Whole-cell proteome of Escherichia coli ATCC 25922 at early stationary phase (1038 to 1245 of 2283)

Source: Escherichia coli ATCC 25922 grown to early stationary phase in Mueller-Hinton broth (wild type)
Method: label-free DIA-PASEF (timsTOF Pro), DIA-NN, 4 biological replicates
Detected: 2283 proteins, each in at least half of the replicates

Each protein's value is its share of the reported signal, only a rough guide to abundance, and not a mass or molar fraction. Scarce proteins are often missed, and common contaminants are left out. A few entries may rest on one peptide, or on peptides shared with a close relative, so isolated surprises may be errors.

| rank | gene name | name | amount (ppm) |
| --- | --- | --- | --- |
| 1038 | cysD | Sulfate adenylyltransferase subunit 2 | 110 |
| 1039 | yehS | Uncharacterized protein YehS | 110 |
| 1040 | pliG | Inhibitor of g-type lysozyme | 110 |
| 1041 | malY | Protein MalY | 110 |
| 1042 | yhjJ | Protein YhjJ | 110 |
| 1043 | apaH | Bis(5'-nucleosyl)-tetraphosphatase [symmetrical] | 110 |
| 1044 | glnG | DNA-binding transcriptional regulator NtrC | 110 |
| 1045 | hycG | Formate hydrogenlyase subunit 7 | 110 |
| 1046 | dapE | Succinyl-diaminopimelate desuccinylase | 110 |
| 1047 | cycA | D-serine/D-alanine/glycine transporter | 110 |
| 1048 | mepA | Penicillin-insensitive murein endopeptidase | 110 |
| 1049 | yfhM | Alpha-2-macroglobulin | 110 |
| 1050 | rlmJ | Ribosomal RNA large subunit methyltransferase J | 110 |
| 1051 | aroD | 3-dehydroquinate dehydratase | 110 |
| 1052 | hycI | Hydrogenase 3 maturation protease | 110 |
| 1053 | aroG | Phospho-2-dehydro-3-deoxyheptonate aldolase, Phe-sensitive | 110 |
| 1054 | yqfB | N(4)-acetylcytidine amidohydrolase | 110 |
| 1055 | cysH | Phosphoadenosine 5'-phosphosulfate reductase | 100 |
| 1056 | nfsA | Oxygen-insensitive NADPH nitroreductase | 100 |
| 1057 | dnaA | Chromosomal replication initiator protein DnaA | 100 |
| 1058 | alaA | Glutamate-pyruvate aminotransferase AlaA | 100 |
| 1059 | ppk | Polyphosphate kinase | 100 |
| 1060 | mlaC | Intermembrane phospholipid transport system binding protein MlaC | 100 |
| 1061 | araC | Arabinose operon regulatory protein | 100 |
| 1062 | rsuA | Ribosomal small subunit pseudouridine synthase A | 100 |
| 1063 | nhaB | Na(+)/H(+) antiporter NhaB | 100 |
| 1064 | caiD | Carnitinyl-CoA dehydratase | 100 |
| 1065 | yibL | Uncharacterized protein YibL | 100 |
| 1066 | pdeI | Probable cyclic di-GMP phosphodiesterase PdeI | 100 |
| 1067 | ygfZ | tRNA-modifying protein YgfZ | 100 |
| 1068 | moaC | Cyclic pyranopterin monophosphate synthase | 100 |
| 1069 | cpdA | 3',5'-cyclic adenosine monophosphate phosphodiesterase CpdA | 100 |
| 1070 | sufC | Probable ATP-dependent transporter SufC | 100 |
| 1071 | ybiT | Probable ATP-binding protein YbiT | 100 |
| 1072 | fpr | Flavodoxin/ferredoxin--NADP reductase | 100 |
| 1073 | ruvA | Holliday junction branch migration complex subunit RuvA | 100 |
| 1074 | lolD | Lipoprotein-releasing system ATP-binding protein LolD | 100 |
| 1075 | mtr | Tryptophan-specific transport protein | 100 |
| 1076 | uup | ATP-binding protein Uup | 100 |
| 1077 | kdsD | Arabinose 5-phosphate isomerase KdsD | 100 |
| 1078 | fabR | HTH-type transcriptional repressor FabR | 100 |
| 1079 | ydhF | Oxidoreductase YdhF | 100 |
| 1080 | tolR | Tol-Pal system protein TolR | 100 |
| 1081 | murE | UDP-N-acetylmuramoyl-L-alanyl-D-glutamate--2,6-diaminopimelate ligase | 100 |
| 1082 | sbcB | Exodeoxyribonuclease I | 100 |
| 1083 | rluB | Ribosomal large subunit pseudouridine synthase B | 100 |
| 1084 | rlmH | Ribosomal RNA large subunit methyltransferase H | 100 |
| 1085 | gloC | Hydroxyacylglutathione hydrolase GloC | 100 |
| 1086 | nsrR | HTH-type transcriptional repressor NsrR | 100 |
| 1087 | yidA | Sugar phosphatase YidA | 100 |
| 1088 | hpt | Hypoxanthine phosphoribosyltransferase | 100 |
| 1089 | uvrA | UvrABC system protein A | 100 |
| 1090 | ulaR | HTH-type transcriptional regulator UlaR | 100 |
| 1091 | ddlB | D-alanine--D-alanine ligase B | 100 |
| 1092 | serB | Phosphoserine phosphatase | 100 |
| 1093 | thiB | Thiamine-binding periplasmic protein | 99 |
| 1094 | iraP | Anti-adapter protein IraP | 99 |
| 1095 | yiiS | UPF0381 protein YiiS | 99 |
| 1096 | xylF | D-xylose-binding periplasmic protein | 99 |
| 1097 | hpf | Ribosome hibernation promoting factor | 99 |
| 1098 | pssA | CDP-diacylglycerol--serine O-phosphatidyltransferase PssA | 99 |
| 1099 | yegD | Uncharacterized chaperone protein YegD | 99 |
| 1100 | yccU | Uncharacterized protein YccU | 98 |
| 1101 | ydbK | Probable pyruvate-flavodoxin oxidoreductase | 98 |
| 1102 | cfa | Cyclopropane-fatty-acyl-phospholipid synthase | 98 |
| 1103 | rlmG | Ribosomal RNA large subunit methyltransferase G | 98 |
| 1104 | hydN | Electron transport protein HydN | 98 |
| 1105 | hxpA | Hexitol phosphatase A | 98 |
| 1106 | araF | L-arabinose-binding periplasmic protein | 97 |
| 1107 | cmoB | tRNA U34 carboxymethyltransferase | 97 |
| 1108 | argG | Argininosuccinate synthase | 97 |
| 1109 | preT | NAD-dependent dihydropyrimidine dehydrogenase subunit PreT | 97 |
| 1110 | rlmL | Ribosomal RNA large subunit methyltransferase K/L | 97 |
| 1111 | cheB | Protein-glutamate methylesterase/protein-glutamine glutaminase | 97 |
| 1112 | truB | tRNA pseudouridine synthase B | 97 |
| 1113 | gltK | Glutamate/aspartate import permease protein GltK | 96 |
| 1114 | yiaF | Uncharacterized protein YiaF | 96 |
| 1115 | pxpC | 5-oxoprolinase subunit C | 96 |
| 1116 | wecC | UDP-N-acetyl-D-mannosamine dehydrogenase | 96 |
| 1117 | murC | UDP-N-acetylmuramate--L-alanine ligase | 96 |
| 1118 | ftsE | Cell division ATP-binding protein FtsE | 96 |
| 1119 | slt | Soluble lytic murein transglycosylase | 96 |
| 1120 | lpxB | Lipid-A-disaccharide synthase | 95 |
| 1121 | cydD | Glutathione/L-cysteine transport system ATP-binding/permease protein CydD | 95 |
| 1122 | nirB | Nitrite reductase (NADH) large subunit | 95 |
| 1123 | recG | ATP-dependent DNA helicase RecG | 95 |
| 1124 | ftsP | Cell division protein FtsP | 95 |
| 1125 | ybdG | Mechanosensing system component YbdG | 94 |
| 1126 | nlpE | Lipoprotein NlpE | 94 |
| 1127 | topB | DNA topoisomerase 3 | 94 |
| 1128 | fadI | 3-ketoacyl-CoA thiolase FadI | 93 |
| 1129 | ygeR | Uncharacterized lipoprotein YgeR | 93 |
| 1130 | rsd | Regulator of sigma D | 93 |
| 1131 | purN | Phosphoribosylglycinamide formyltransferase | 93 |
| 1132 | murI | Glutamate racemase | 93 |
| 1133 | ytfP | Gamma-glutamylcyclotransferase family protein YtfP | 93 |
| 1134 | btuE | Thioredoxin/glutathione peroxidase BtuE | 93 |
| 1135 | lpxD | UDP-3-O-(3-hydroxymyristoyl)glucosamine N-acyltransferase | 92 |
| 1136 | rnk | Regulator of nucleoside diphosphate kinase | 92 |
| 1137 | ykgE | Uncharacterized protein YkgE | 92 |
| 1138 | rsmE | Ribosomal RNA small subunit methyltransferase E | 92 |
| 1139 | prkB | Probable phosphoribulokinase | 91 |
| 1140 | pdxI | Pyridoxine 4-dehydrogenase | 91 |
| 1141 | exuR | Exu regulon transcriptional regulator | 91 |
| 1142 | qmcA | Protein QmcA | 91 |
| 1143 | hybA | Hydrogenase-2 operon protein HybA | 91 |
| 1144 | era | GTPase Era | 91 |
| 1145 | trmA | tRNA/tmRNA (uracil-C(5))-methyltransferase | 91 |
| 1146 | envC | Murein hydrolase activator EnvC | 91 |
| 1147 | helD | DNA helicase IV | 91 |
| 1148 | speF | Inducible ornithine decarboxylase | 90 |
| 1149 | ycaR | UPF0434 protein YcaR | 90 |
| 1150 | dnaC | Replicative helicase loader DnaC | 90 |
| 1151 | coaA | Pantothenate kinase | 90 |
| 1152 | agaS | Putative D-galactosamine-6-phosphate deaminase AgaS | 90 |
| 1153 | ppsR | Phosphoenolpyruvate synthase regulatory protein | 90 |
| 1154 | ubiD | 3-octaprenyl-4-hydroxybenzoate carboxy-lyase | 90 |
| 1155 | pheA | Bifunctional chorismate mutase/prephenate dehydratase | 90 |
| 1156 | ynfF | Probable dimethyl sulfoxide reductase chain YnfF | 89 |
| 1157 | yfhH | Uncharacterized HTH-type transcriptional regulator YfhH | 89 |
| 1158 | corA | Magnesium transport protein CorA | 89 |
| 1159 | alr | Alanine racemase, biosynthetic | 89 |
| 1160 | yqgE | UPF0301 protein YqgE | 89 |
| 1161 | ispB | Octaprenyl diphosphate synthase | 89 |
| 1162 | tsaE | tRNA threonylcarbamoyladenosine biosynthesis protein TsaE | 89 |
| 1163 | sppA | Protease 4 | 88 |
| 1164 | fucI | L-fucose isomerase | 88 |
| 1165 | yoeA | Protein YoeA | 88 |
| 1166 | rnpA | Ribonuclease P protein component | 88 |
| 1167 | ycgM | Oxaloacetate tautomerase YcgM | 88 |
| 1168 | ghxP | Guanine/hypoxanthine permease GhxP | 88 |
| 1169 | bglX | Periplasmic beta-glucosidase | 87 |
| 1170 | ycjY | Uncharacterized protein YcjY | 87 |
| 1171 | nagA | N-acetylglucosamine-6-phosphate deacetylase | 87 |
| 1172 | rseP | Regulator of sigma-E protease RseP | 87 |
| 1173 | lrhA | Probable HTH-type transcriptional regulator LrhA | 87 |
| 1174 | galP | Galactose-proton symporter | 87 |
| 1175 | csqR | HTH-type transcriptional repressor CsqR | 87 |
| 1176 | yqjI | Transcriptional regulator YqjI | 86 |
| 1177 | thiD | Hydroxymethylpyrimidine/phosphomethylpyrimidine kinase | 86 |
| 1178 | mlc | DNA-binding transcriptional repressor Mlc | 86 |
| 1179 | hisB | Histidine biosynthesis bifunctional protein HisB | 86 |
| 1180 | agaV | N-acetylgalactosamine-specific phosphotransferase enzyme IIB component 2 | 85 |
| 1181 | pxpA | 5-oxoprolinase subunit A | 85 |
| 1182 | ygiW | Protein YgiW | 85 |
| 1183 | aroH | Phospho-2-dehydro-3-deoxyheptonate aldolase, Trp-sensitive | 85 |
| 1184 | mnmE | tRNA modification GTPase MnmE | 85 |
| 1185 | yjbR | Uncharacterized protein YjbR | 85 |
| 1186 | cbpA | Curved DNA-binding protein | 85 |
| 1187 | zapA | Cell division protein ZapA | 84 |
| 1188 | mrdB | Peptidoglycan glycosyltransferase MrdB | 84 |
| 1189 | avtA | Valine--pyruvate aminotransferase | 84 |
| 1190 | allR | HTH-type transcriptional repressor AllR | 84 |
| 1191 | rpmI | Large ribosomal subunit protein bL35 | 84 |
| 1192 | hisD | Histidinol dehydrogenase | 84 |
| 1193 | ftsX | Cell division protein FtsX | 84 |
| 1194 | pqiB | Intermembrane transport protein PqiB | 84 |
| 1195 | yjaG | Uncharacterized protein YjaG | 84 |
| 1196 | epd | D-erythrose-4-phosphate dehydrogenase | 84 |
| 1197 | iscR | HTH-type transcriptional regulator IscR | 83 |
| 1198 | putP | Sodium/proline symporter | 83 |
| 1199 | nanQ | N-acetylneuraminate anomerase NanQ | 83 |
| 1200 | coaD | Phosphopantetheine adenylyltransferase | 83 |
| 1201 | uvrC | UvrABC system protein C | 83 |
| 1202 | mipA | MltA-interacting protein | 83 |
| 1203 | yoaE | UPF0053 inner membrane protein YoaE | 83 |
| 1204 | ycfH | Uncharacterized metal-dependent hydrolase YcfH | 83 |
| 1205 | mntR | Transcriptional regulator MntR | 83 |
| 1206 | kch | Voltage-gated potassium channel Kch | 82 |
| 1207 | treC | Trehalose-6-phosphate hydrolase | 82 |
| 1208 | copA | Copper-exporting P-type ATPase | 81 |
| 1209 | yegH | UPF0053 protein YegH | 81 |
| 1210 | cutC | PF03932 family protein CutC | 81 |
| 1211 | pncC | Nicotinamide-nucleotide amidohydrolase PncC | 81 |
| 1212 | tgt | Queuine tRNA-ribosyltransferase | 81 |
| 1213 | tdcD | Propionate kinase | 80 |
| 1214 | nagK | N-acetyl-D-glucosamine kinase | 80 |
| 1215 | evgA | DNA-binding transcriptional activator EvgA | 80 |
| 1216 | ftsI | Peptidoglycan D,D-transpeptidase FtsI | 80 |
| 1217 | gsiB | Glutathione-binding protein GsiB | 80 |
| 1218 | secF | Protein translocase subunit SecF | 80 |
| 1219 | lptA | Lipopolysaccharide export system protein LptA | 80 |
| 1220 | fepB | Ferric enterobactin-binding periplasmic protein FepB | 80 |
| 1221 | ybhK | Putative gluconeogenesis factor | 80 |
| 1222 | mlaB | Intermembrane phospholipid transport system binding protein MlaB | 80 |
| 1223 | qorB | Quinone oxidoreductase 2 | 80 |
| 1224 | ubiG | Ubiquinone biosynthesis O-methyltransferase | 79 |
| 1225 | modE | DNA-binding transcriptional dual regulator ModE | 79 |
| 1226 | gadB | Glutamate decarboxylase beta | 79 |
| 1227 | aceB | Malate synthase A | 79 |
| 1228 | betB | Betaine aldehyde dehydrogenase | 79 |
| 1229 | uidR | HTH-type transcriptional regulator UidR | 79 |
| 1230 | selA | L-seryl-tRNA(Sec) selenium transferase | 79 |
| 1231 | ilvG | Putative acetolactate synthase isozyme 2 large subunit | 78 |
| 1232 | nadR | Trifunctional NAD biosynthesis/regulator protein NadR | 78 |
| 1233 | yeiE | Uncharacterized HTH-type transcriptional regulator YeiE | 78 |
| 1234 | rng | Ribonuclease G | 78 |
| 1235 | dhaL | PEP-dependent dihydroxyacetone kinase, ADP-binding subunit DhaL | 78 |
| 1236 | yjeI | Uncharacterized protein YjeI | 78 |
| 1237 | ubiC | Chorismate pyruvate-lyase | 78 |
| 1238 | aas | Bifunctional protein Aas | 78 |
| 1239 | ampE | Protein AmpE | 78 |
| 1240 | ymdB | O-acetyl-ADP-ribose deacetylase | 78 |
| 1241 | lpxC | UDP-3-O-acyl-N-acetylglucosamine deacetylase | 77 |
| 1242 | ydiJ | D-2-hydroxyglutarate dehydrogenase | 77 |
| 1243 | ytfQ | Galactofuranose-binding protein YtfQ | 77 |
| 1244 | artI | Putative ABC transporter arginine-binding protein 2 | 77 |
| 1245 | hemD | Uroporphyrinogen-III synthase | 77 |